## Protein translocase subunit SecA 2 (secA2), Mycolicibacterium smegmatis

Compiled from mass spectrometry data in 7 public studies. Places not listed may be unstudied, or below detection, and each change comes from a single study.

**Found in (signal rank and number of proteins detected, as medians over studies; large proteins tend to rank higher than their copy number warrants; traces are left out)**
cultured cells [no. 640 of 3200 (6 studies, 230 to 720)]

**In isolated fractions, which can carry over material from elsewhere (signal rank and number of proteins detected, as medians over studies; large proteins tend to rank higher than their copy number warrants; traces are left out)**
cultured cells, ribosomes [no. 220 of 3100 (1 study)]
cultured cells, soluble fraction [no. 250 of 1600 (1 study)]